**Escherichia coli murE, UDP-N-acetylmuramoyl-L-alanyl-D-glutamate--2,6-diaminopimelate ligase**

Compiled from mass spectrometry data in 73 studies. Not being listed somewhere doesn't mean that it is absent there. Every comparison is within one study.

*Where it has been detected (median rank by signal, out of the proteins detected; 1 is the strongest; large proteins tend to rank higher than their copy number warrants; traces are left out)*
cultured cells (Escherichia coli with Escherichia virus T7) — rank 500 of 2700 (1 study)
cultured cells (Escherichia coli with Piromyces finnis) — rank 460 of 1600 (1 study)
cultured cells — rank 620 of 1700 (63 studies, middle half 510 to 730)
cultured cells (Escherichia coli with Eggerthella lenta) — rank 660 of 1300 (1 study)
cultured cells (Escherichia coli with Escherichia phage hildybeyeler) — rank 1000 of 2400 (1 study)
biofilm — rank 1000 of 2100 (2 studies, 860 to 1200)
biofilm (Proteus mirabilis with Escherichia coli) — rank 2300 of 5300 (1 study)
biofilm (Proteus mirabilis with Escherichia coli with Enterococcus faecalis) — rank 2600 of 5700 (1 study)

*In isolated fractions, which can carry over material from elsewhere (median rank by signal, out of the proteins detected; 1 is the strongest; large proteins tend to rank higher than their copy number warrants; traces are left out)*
culture medium (Escherichia phage lambda with Escherichia coli) — rank 400 of 1500 (1 study)

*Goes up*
Escherichia coli clinical strain MS14387 cells | human serum vs RPMI medium, 2 h | 1.6-fold (n=6)
Escherichia coli ATCC 25922 grown to early stationary phase in Mueller-Hinton broth | nitroxoline-resistant mutant M10 vs wild type | 1.5-fold (n=4)
Escherichia coli K-12 MG1655 cultures | 5x rnpA49 amplification vs rnpA49 parent, both at 40 C | 1.5-fold (n=2)
human SNU-C5 colorectal cancer cells | EPEC-0 infection (2 h) vs uninfected | 3.5-fold (n=2)
human SNU-C5 colorectal cancer cells | EPEC-1 infection (2 h) vs uninfected | 17-fold (n=2)
human SNU-C5 colorectal cancer cells | EPEC-2 infection (2 h) vs uninfected | 14-fold (n=2)
human SNU-C5 colorectal cancer cells | EPEC-1 TirAA infection (2 h) vs uninfected | 20-fold (n=2)

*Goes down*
engineered E. coli strain MX203 cultures | 0.5 mM IPTG vs no IPTG, phaB plasmid | 1.7-fold (n=3)

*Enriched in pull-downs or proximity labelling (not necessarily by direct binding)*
probe-labelled proteins enriched from live Escherichia coli K12 ΔpdxJ cells | PL5 probe enrichment vs DMSO | 3.4-fold (n=3)
probe-labelled proteins enriched from live Escherichia coli K12 ΔpdxJ cells | PL10 probe enrichment vs DMSO | 2.1-fold (n=3)
Escherichia coli cultures labelled with lipoic acid probe and enriched on avidin beads | probe 1 (100 µM) vs DMSO | 2.3-fold (n=4)
pull-downs from Escherichia coli MG1655 lysate with immobilized DXPS-ABP 1 adducts | DXPS-ABP 1 adduct pull-down vs biotin control | 5.4-fold (n=3, technical repeats)

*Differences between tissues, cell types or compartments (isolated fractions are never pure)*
Escherichia coli cultured cells | outer membrane vesicles vs parent whole bacteria | 3.7-fold lower (n=3)